Danio rerio rabep1 – Rabaptin, RAB GTPase-binding effector protein 1 [A0A8M2BJA3]

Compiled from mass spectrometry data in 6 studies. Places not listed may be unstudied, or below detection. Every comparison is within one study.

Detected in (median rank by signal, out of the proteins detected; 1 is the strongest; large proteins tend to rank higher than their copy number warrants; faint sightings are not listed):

- embryo | rank 2600 of 7700 (1 study)
- atrium | rank 2300 of 5300 (1 study)
- ventricle | rank 2200 of 5000 (1 study)
- liver | rank 3100 of 5200 (1 study)
- larval trunk | rank 3600 of 5700 (1 study)
- sperm | rank 3300 of 4700 (1 study)
- larva | rank 4000 of 6000 (1 study)